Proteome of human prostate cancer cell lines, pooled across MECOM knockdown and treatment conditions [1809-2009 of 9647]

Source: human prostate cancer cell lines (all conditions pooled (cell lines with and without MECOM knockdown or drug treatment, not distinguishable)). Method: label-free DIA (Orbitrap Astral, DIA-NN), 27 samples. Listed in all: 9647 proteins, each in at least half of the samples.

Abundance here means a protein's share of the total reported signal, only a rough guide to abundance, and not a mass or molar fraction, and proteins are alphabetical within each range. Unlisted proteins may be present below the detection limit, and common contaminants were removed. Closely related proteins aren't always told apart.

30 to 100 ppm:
* AAAS [Q9NRG9]
* AACS [Q86V21]
* AARSD1 [Q9BTE6]
* ABHD14B [Q96IU4]
* ACAA1 [P09110]
* ACAD9 [Q9H845]
* ACADSB [P45954]
* ACOX1 [Q15067]
* ACSS2 [Q9NR19]
* ALDH16A1 [Q8IZ83]
* ALDH5A1 [P51649]
* AP1G1 [O43747]
* ASS1 [P00966]
* ATG3 [Q9NT62]
* ATL3 [Q6DD88]
* ATOX1 [O00244]
* ATP5MG [O75964]
* ATP6V1H [Q9UI12]
* BLTP2 [Q14667]
* BRI3BP [Q8WY22]
* C19orf53 [Q9UNZ5]
* CAB39 [Q9Y376]
* CALD1 [Q05682]
* CAPN2 [P17655]
* CARS2 [Q9HA77]
* CBFB [Q13951]
* CFAP298 [P57076]
* CFDP1 [Q9UEE9]
* CHMP2B [Q9UQN3]
* CLDN3 [O15551]
* COASY [Q13057]
* COPZ1 [P61923]
* COX7B [P24311]
* CRNKL1 [Q9BZJ0]
* CTSB [P07858]
* CUL5 [Q93034]
* CWC15 [Q9P013]
* DCAF7 [P61962]
* DCPS [Q96C86]
* DDX24 [Q9GZR7]
* DIDO1 [Q9BTC0]
* DPP7 [Q9UHL4]
* DYNC1LI1 [Q9Y6G9]
* ECPAS [Q5VYK3]
* EEF1E1 [O43324]
* EHD4 [Q9H223]
* EIF2B1 [Q14232]
* EIF2B4 [Q9UI10]
* EIF2B5 [Q13144]
* ELAC2 [Q9BQ52]
* ELOVL5 [Q9NYP7]
* EXOSC6 [Q5RKV6]
* FAM98A [Q8NCA5]
* FSCN1 [Q16658]
* GCSH [P23434]
* GNA11 [P29992]
* GNL1 [P36915]
* HDAC2 [Q92769]
* HDGFL2 [Q7Z4V5]
* HDHD2 [Q9H0R4]
* HEBP1 [Q9NRV9]
* HLTF [Q14527]
* HMGA1 [P17096]
* IGF2R [P11717]
* ISG15 [P05161]
* IST1 [P53990]
* KDM1A [O60341]
* KIAA1143 [Q96AT1]
* LAMTOR1 [Q6IAA8]
* LARP4 [Q71RC2]
* LLPH [Q9BRT6]
* LRRFIP1 [Q32MZ4]
* LSG1 [Q9H089]
* LSM12 [Q3MHD2]
* LSM14A [Q8ND56]
* LYAR [Q9NX58]
* LYPLAL1 [Q5VWZ2]
* LYRM7 [Q5U5X0]
* MAK16 [Q9BXY0]
* MAP4K4 [O95819]
* MAP7D1 [Q3KQU3]
* MCCC2 [Q9HCC0]
* MECR [Q9BV79]
* METTL26 [Q96S19]
* MMTAG2 [Q9BU76]
* MMUT [P22033]
* MOGS [Q13724]
* MRGBP [Q9NV56]
* MRPL1 [Q9BYD6]
* MRPS11 [P82912]
* MRPS30 [Q9NP92]
* MRPS5 [P82675]
* MRPS6 [P82932]
* MRPS7 [Q9Y2R9]
* MRPS9 [P82933]
* MTCH1 [Q9NZJ7]
* MTREX [P42285]
* MTX1 [Q13505]
* MYO1D [O94832]
* NCKAP1 [Q9Y2A7]
* NDUFA11 [Q86Y39]
* NIP7 [Q9Y221]
* NUDCD1 [Q96RS6]
* NUDT19 [A8MXV4]
* NUP153 [P49790]
* NUP205 [Q92621]
* NUP54 [Q7Z3B4]
* OSBP [P22059]
* PAK4 [O96013]
* PCYOX1 [Q9UHG3]
* PDHX [O00330]
* PDS5A [Q29RF7]
* PELP1 [Q8IZL8]
* PEPD [P12955]
* PIH1D1 [Q9NWS0]
* PLRG1 [O43660]
* PODXL [O00592]
* POLDIP2 [Q9Y2S7]
* POLR2A [P24928]
* POLR2C [P19387]
* POLR2I [P36954]
* POTEI [P0CG38]
* PPP1R7 [Q15435]
* PPT1 [P50897]
* PQBP1 [O60828]
* PRDM10 [Q9NQV6]
* PRKAR1A [P10644]
* PRPF3 [O43395]
* PSMG1 [O95456]
* PTBP2 [Q9UKA9]
* PTCD3 [Q96EY7]
* PTGES2 [Q9H7Z7]
* PTPRF [P10586]
* PUM3 [Q15397]
* QDPR [P09417]
* QNG1 [Q5T6V5]
* RANBP3 [Q9H6Z4]
* RAP1BL/RAP1B [A6NIZ1]
* RBBP9 [O75884]
* RBMY1D [P0C7P1]
* REXO2 [Q9Y3B8]
* RNMT [O43148]
* RPAP3 [Q9H6T3]
* RPIA [P49247]
* RPS6KA1 [Q15418]
* RPS6KA3 [P51812]
* RRM2 [P31350]
* RRP1B [Q14684]
* S100A13 [Q99584]
* SART1 [O43290]
* SCCPDH [Q8NBX0]
* SDF4 [Q9BRK5]
* SETD7 [Q8WTS6]
* SF3B5 [Q9BWJ5]
* SF3B6 [Q9Y3B4]
* SH3GLB2 [Q9NR46]
* SLC16A1 [P53985]
* SMARCD2 [Q92925]
* SMC4 [Q9NTJ3]
* SMCHD1 [A6NHR9]
* SMNDC1 [O75940]
* SNAP23 [O00161]
* SNX1 [Q13596]
* SNX6 [Q9UNH7]
* SPRYD4 [Q8WW59]
* SPTBN2 [O15020]
* SPTLC1 [O15269]
* SQOR [Q9Y6N5]
* SRPK1 [Q96SB4]
* SRRM1 [Q8IYB3]
* TACO1 [Q9BSH4]
* TBC1D15 [Q8TC07]
* TBRG4 [Q969Z0]
* TECPR2 [O15040]
* TIAL1 [Q01085]
* TIMM23 [O14925]
* TLN2 [Q9Y4G6]
* TMEM11 [P17152]
* TRAPPC4 [Q9Y296]
* TRIM25 [Q14258]
* TSNAX [Q99598]
* TTC1 [Q99614]
* TUBA3C/TUBA3D/TUBA3E [P0DPH7]
* TUBB6 [Q9BUF5]
* TXLNA [P40222]
* UBA3 [Q8TBC4]
* UBFD1 [O14562]
* UROD [P06132]
* VASP [P50552]
* VPS28 [Q9UK41]
* WASF2 [Q9Y6W5]
* WBP2 [Q969T9]
* WDHD1 [O75717]
* WDR46 [O15213]
* XPOT [O43592]
* XRCC1 [P18887]
* YAP1 [P46937]
* ZFR [Q96KR1]
* ZNRD2 [O60232]
* ZRANB2 [O95218]
* ZYX [Q15942]